Homo sapiens SMG8 (Nonsense-mediated mRNA decay factor SMG8) (entries 1 to 200 of 401)

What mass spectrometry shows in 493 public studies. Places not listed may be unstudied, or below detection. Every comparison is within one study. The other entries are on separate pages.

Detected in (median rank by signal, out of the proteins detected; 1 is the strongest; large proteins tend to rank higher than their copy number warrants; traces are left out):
• 143B cells; rank 580 of 4500 (1 study)
• surgical drain fluid; rank 410 of 1700 (1 study)
• MEL202 R625G-DEG cells; rank 1100 of 7900 (1 study)
• MCF7 and T47D cells; rank 1300 of 7400 (1 study)
• LM2 cells; rank 1400 of 7400 (1 study)
• IMR-32 cells; rank 900 of 3200 (1 study)
• 1321N1 cells; rank 2100 of 11000 (1 study)
• HFFF-TERT fibroblasts (Homo sapiens with Human betaherpesvirus 5); rank 1800 of 7000 (2 studies, 1100 to 2500)
• cardiac organoids; rank 1300 of 3400 (1 study)
• CHP-212 cells; rank 970 of 1900 (1 study)
• NCI-H1568 cells; rank 1900 of 7200 (1 study)
• A549 cells (Homo sapiens with Simian adenovirus Y25 with Severe acute respiratory syndrome coronavirus 2); rank 1800 of 6400 (1 study)
• SNU-C5 cells (Homo sapiens with Escherichia coli); rank 2200 of 9100 (1 study)
• AML cells; rank 1800 of 6200 (2 studies, 1100 to 2600)
• NLF cells; rank 1400 of 3600 (1 study)
• JJN-3 cells; rank 2200 of 8400 (1 study)
• iPSC-derived midbrain progenitor cells; rank 1900 of 6700 (1 study)
• fibroblasts (Homo sapiens with human cytomegalovirus); rank 1900 of 6600 (1 study)
• NCI-H929 cells; rank 2200 of 8500 (1 study)
• LS1034 cells; rank 2100 of 7900 (1 study)
• SNU-C5 cells; rank 2200 of 8000 (1 study)
• BT-474 cells; rank 1900 of 5800 (4 studies, 1500 to 3200)
• NALM-6 cells; rank 2300 of 8100 (1 study)
• U2OS cells; rank 2000 of 6500 (14 studies, middle half 1600 to 2500)
• KBM-7 cells; rank 2200 of 7500 (1 study)
• SK-MEL-28 cells; rank 2700 of 11000 (1 study)
• kidney tubular epithelial cells; rank 2500 of 9200 (1 study)
• A-498 cells; rank 2300 of 7400 (1 study)
• fibroblasts (Homo sapiens with Human betaherpesvirus 5); rank 2200 of 6900 (1 study)
• A549-hACE2 cells (Homo sapiens with Severe acute respiratory syndrome coronavirus 2); rank 2200 of 6700 (1 study)
• A549-hACE2 cells; rank 2200 of 6700 (1 study)
• osteosarcoma cells; rank 2300 of 7100 (1 study)
• ARPE-19 cells; rank 2600 of 8300 (1 study)
• BT-549 cells; rank 2400 of 7000 (3 studies)
• D283 Med cells; rank 2800 of 9600 (1 study)
• HFFF2 cells (Homo sapiens with Human betaherpesvirus 5); rank 2400 of 6800 (1 study)
• Ewing sarcoma cells; rank 2500 of 7300 (1 study)
• MCF-7 cells; rank 2300 of 6500 (18 studies, middle half 1700 to 2800)
• bone marrow mesenchymal stem cells; rank 2400 of 7100 (1 study)
• OPM-2 cells; rank 2600 of 8100 (1 study)
• DLD-1 cells; rank 2800 of 9300 (2 studies, 1200 to 4400)
• T47D cells; rank 2200 of 5600 (5 studies, 880 to 3600)
• H1299 cells; rank 2600 of 7500 (2 studies, 2500 to 2600)
• iPSC-derived neuronal cells; rank 2600 of 7600 (1 study)
• urine; rank 1300 of 2000 (1 study)
• LP-1 cells; rank 2700 of 8100 (1 study)
• cortical organoids; rank 2400 of 6100 (1 study)
• Hs 578T cells; rank 2300 of 5500 (1 study)
• osteoblasts; rank 2600 of 7100 (1 study)
• granulosa cells; rank 2300 of 5700 (1 study)
• THP-1 macrophages (Homo sapiens with Vaccinia virus); rank 2700 of 7200 (1 study)
• naive pluripotent stem cells; rank 2100 of 4300 (1 study)
• melanoma cells; rank 2700 of 7400 (1 study)
• giant cell tumor of bone cells; rank 2700 of 7000 (1 study)
• fibroblasts (Homo sapiens with Murine respirovirus); rank 2700 of 7300 (1 study)
• NBL-S cells; rank 2000 of 3900 (1 study)
• fibroblasts; rank 2700 of 7300 (3 studies, 2700 to 5000)
• MAST109 cells; rank 3000 of 8700 (1 study)
• SNU-423 cells; rank 2600 of 6600 (1 study)
• NB1 cells; rank 2900 of 8300 (2 studies, 1400 to 4500)
• HFFF-TERT fibroblasts (Homo sapiens with human cytomegalovirus); rank 2500 of 5800 (1 study)
• 1BR3-hTERT cells; rank 2800 of 7400 (1 study)
• HFFF-TERT fibroblasts; rank 2700 of 6900 (2 studies, 1800 to 3600)
• TEX cells; rank 2700 of 6800 (1 study)
• MOLT-4 cells; rank 2500 of 5600 (2 studies, 2000 to 2900)
• hESC-derived organoids; rank 2800 of 7200 (1 study)
• A549 cells (Homo sapiens with Influenza A virus); rank 2800 of 7100 (4 studies, 2600 to 3200)
• lymphoma cell lines; rank 3200 of 9100 (1 study)
• GAMG cells; rank 2800 of 7000 (2 studies, 2200 to 3500)
• TIG-3 cells; rank 2800 of 6700 (1 study)
• medulloblastoma tumor; rank 3100 of 8300 (1 study)
• K562 cells; rank 2800 of 7000 (14 studies, middle half 2200 to 3500)
• Flp-In T-REx 293 cells; rank 3100 of 8300 (1 study)
• iPSC-derived dopaminergic neurons; rank 3200 of 8800 (1 study)
• iPSC-derived cortical neurons; rank 2300 of 4600 (1 study)
• GSC456 glioblastoma stem cells; rank 2900 of 7000 (1 study)
• MDA-MB-231 cells; rank 2700 of 6300 (16 studies, middle half 2500 to 3300)
• iPSC-derived neural cells; rank 3100 of 8300 (1 study)
• HFFF-TERT fibroblasts (Homo sapiens with Vaccinia virus); rank 2900 of 6900 (2 studies, 1900 to 3800)
• OCI-Ly1 cells; rank 3100 of 7900 (1 study)
• PNT1A cells; rank 2500 of 5300 (1 study)
• mesenchymal stem cells; rank 2900 of 6900 (2 studies, 2300 to 3400)
• placenta barrier model; rank 2900 of 7000 (1 study)
• LPS141 cells; rank 3100 of 8200 (1 study)
• HLE-B3 cells; rank 2400 of 4600 (1 study)
• HCT116 cells; rank 2800 of 6300 (21 studies, middle half 2500 to 3700)
• COR-L24 cells; rank 3200 of 8500 (1 study)
• retinal pigment epithelium; rank 2900 of 7100 (1 study)
• HCCLM3 cells; rank 2700 of 5800 (1 study)
• U-87 MG cells; rank 3100 of 7900 (2 studies, 2800 to 3400)
• Hep3B2.1-7 cells; rank 2900 of 6600 (1 study)
• A549 cells (Homo sapiens with Influenza B virus); rank 2600 of 5300 (1 study)
• brain; rank 2800 of 6300 (1 study)
• cultured breast cell line; rank 3000 of 6900 (1 study)
• mammary xenograft tumor (Homo sapiens with Mus musculus); rank 3200 of 8100 (1 study)
• MRC-5 cells (Homo sapiens with Simian adenovirus Y25 with Severe acute respiratory syndrome coronavirus 2); rank 2800 of 5900 (1 study)
• cultured adipocytes; rank 2800 of 6000 (1 study)
• A549 cells; rank 3000 of 7100 (20 studies, middle half 2700 to 3500)
• cultured cancer cells; rank 3300 of 8300 (1 study)
• RC-K8 cells; rank 3200 of 7800 (1 study)
• PC-3 cells; rank 3000 of 6900 (7 studies, 2500 to 4100)
• iPSC-derived neurons; rank 3100 of 7500 (4 studies, 2700 to 3300)
• MCF7-TR cells; rank 2000 of 3100 (1 study)
• HaCaT cells (Homo sapiens with Human alphaherpesvirus 1); rank 3000 of 6600 (1 study)
• pancreatic cancer cells; rank 3100 of 7000 (2 studies, 2100 to 4000)
• BT-20 cells; rank 3300 of 8100 (1 study)
• low-grade serous ovarian cancer cells; rank 2200 of 3400 (1 study)
• HPAC cells; rank 2900 of 6100 (1 study)
• Merkel cell carcinoma xenograft tumor (Homo sapiens with Mus musculus); rank 3900 of 11000 (1 study)
• urothelial cells; rank 3300 of 7500 (1 study)
• iPSC-derived myoblasts; rank 2900 of 5700 (1 study)
• urothelial cells (Homo sapiens with BK polyomavirus); rank 3300 of 7500 (1 study)
• SKOV3-IP1 cells; rank 3000 of 6300 (1 study)
• renal proximal tubular epithelial cells; rank 3400 of 7500 (1 study)
• SW1990 cells; rank 3200 of 7000 (1 study)
• OECM-1 cells; rank 3200 of 6700 (1 study)
• LS180 cells; rank 4000 of 11000 (1 study)
• choroid plexus organoids; rank 3100 of 6300 (1 study)
• Huh7 cells (Homo sapiens with MERS coronavirus); rank 3200 of 6900 (1 study)
• T24 cells; rank 3400 of 7700 (2 studies, 1800 to 5000)
• OVCAR-8 cells; rank 3100 of 6300 (2 studies, 2400 to 3800)
• HT-1080 cells; rank 3500 of 8200 (3 studies, 1700 to 4000)
• induced neurons; rank 3400 of 7600 (3 studies, 1000 to 3800)
• HFFF2 cells; rank 3200 of 6700 (1 study)
• TT cells; rank 3500 of 8100 (1 study)
• dermal microvascular endothelial cells; rank 3200 of 6700 (2 studies, 3000 to 3400)
• iPSC-derived astrocytes (Homo sapiens with JC polyomavirus); rank 3400 of 7600 (1 study)
• MRC-5 cells; rank 3000 of 5900 (1 study)
• RKO cells; rank 3300 of 7000 (5 studies, 1700 to 4100)
• HEK293 cells; rank 3400 of 7200 (23 studies, middle half 2700 to 4100)
• A1847 cells; rank 2600 of 4400 (1 study)
• HEK293T cells; rank 3400 of 7100 (21 studies, middle half 3100 to 3700)
• 451Lu cells; rank 2500 of 4000 (1 study)
• HaCaT cells; rank 3700 of 8400 (3 studies, 3100 to 5000)
• ovarian clear cell carcinoma cells; rank 3100 of 6100 (1 study)
• SaOS-2 cells; rank 3300 of 7000 (1 study)
• cholangiocytes; rank 3500 of 7500 (1 study)
• mammary epithelial and breast cancer cell lines; rank 2600 of 4300 (1 study)
• OCI-AML3 cells; rank 2900 of 5200 (2 studies, 1700 to 4100)
• MDA-MB-231-LM2 cells; rank 3000 of 5600 (1 study)
• renal proximal tubular epithelial cells (Homo sapiens with BK polyomavirus); rank 3500 of 7500 (1 study)
• blood outgrowth endothelial cells; rank 3700 of 8300 (1 study)
• A431 cells; rank 3600 of 7900 (1 study)
• embryonic stem cells; rank 3700 of 8100 (4 studies, 3600 to 4500)
• Mast97 cells; rank 3800 of 8700 (1 study)
• trophectoderm-like cells; rank 3800 of 8600 (1 study)
• lentoid bodies; rank 3800 of 8700 (1 study)
• SCaBER cells; rank 3000 of 5400 (1 study)
• LX-2 cells; rank 3500 of 7300 (2 studies, 3400 to 3600)
• iPSC-derived macrophages; rank 3500 of 7200 (2 studies, 3000 to 3900)
• HepG2 cells; rank 3700 of 8000 (10 studies, middle half 2500 to 4300)
• kidney endothelial cells; rank 3800 of 8500 (1 study)
• MM.1S cells; rank 3400 of 7000 (3 studies, 2900 to 3700)
• PSN1 cells; rank 3900 of 8900 (1 study)
• hTERT RPE-1 cells; rank 3600 of 7800 (2 studies, 2900 to 4400)
• Ishikawa cells; rank 3000 of 5400 (2 studies, 2100 to 3900)
• BLM cells; rank 3600 of 7700 (1 study)
• Flp-In 293 cells; rank 3600 of 7700 (1 study)
• head and neck squamous cell carcinoma tumor; rank 4000 of 9200 (1 study)
• UM-UC-3 cells; rank 3000 of 5200 (1 study)
• pluripotent stem cells; rank 3100 of 5600 (1 study)
• QBI-293 cells; rank 3400 of 7000 (1 study)
• 22Rv1 cells; rank 3300 of 6300 (2 studies, 3100 to 3400)
• MIA PaCa-2 cells; rank 3300 of 6500 (6 studies, 2500 to 4400)
• Panc 10.05 cells; rank 3100 of 5500 (1 study)
• 293T cells; rank 3600 of 7600 (1 study)
• 293T cells (Homo sapiens with Severe acute respiratory syndrome coronavirus 2); rank 3600 of 7600 (1 study)
• A549 cells (Homo sapiens with Human adenovirus C serotype 5); rank 3100 of 5600 (1 study)
• KCNR cells; rank 3900 of 8700 (1 study)
• SH-SY5Y cells; rank 3800 of 8400 (9 studies, middle half 2800 to 4100)
• C-28/I2 cells; rank 2600 of 3800 (1 study)
• SUM159PT cells; rank 3400 of 6400 (3 studies, 3300 to 3400)
• ERα-CALUX cells; rank 2900 of 4700 (1 study)
• lung endothelial cells; rank 3900 of 8500 (1 study)
• NT2-D1 cells; rank 3000 of 5000 (1 study)
• KM12 cells; rank 3500 of 6700 (1 study)
• LNCaP cells; rank 3700 of 7600 (2 studies, 2400 to 5000)
• SK-MEL-239 cells; rank 2900 of 4700 (1 study)
• brain endothelial cells; rank 3900 of 8500 (1 study)
• OV81.2 cells; rank 3600 of 7200 (1 study)
• A673 cells; rank 3300 of 5900 (2 studies)
• A375 cells; rank 3400 of 6200 (9 studies, middle half 3300 to 3600)
• Kasumi-1 cells; rank 2800 of 4200 (1 study)
• lung; rank 4300 of 9800 (2 studies, 4200 to 4300)
• DU145 cells; rank 3400 of 6200 (2 studies, 2900 to 3900)
• liver endothelial cells; rank 4000 of 8400 (1 study)
• skin fibroblasts; rank 3700 of 7300 (2 studies)
• cerebral organoids; rank 3800 of 7500 (3 studies, 2600 to 4800)
• T-ALL cells; rank 3800 of 7500 (1 study)
• dermal fibroblasts; rank 3300 of 5800 (5 studies, 1100 to 4400)
• NCI-H660 cells; rank 4300 of 9500 (1 study)
• liver sinusoidal endothelial cells; rank 3600 of 6800 (1 study)
• A375R cells; rank 3300 of 5600 (1 study)
• HUVEC; rank 4100 of 8500 (3 studies, 2700 to 4600)
• aortic endothelial cells; rank 4100 of 8600 (1 study)
• CD34+ hematopoietic stem/progenitor cells; rank 3700 of 7000 (1 study)
• medulloblastoma; rank 3900 of 7700 (2 studies, 3000 to 4700)
• iPSC-derived microglia; rank 3600 of 6700 (2 studies, 2800 to 4500)
• glioblastoma cells; rank 4100 of 8700 (2 studies, 3900 to 4300)
• SNU-387 cells; rank 3500 of 6300 (2 studies, 2400 to 4600)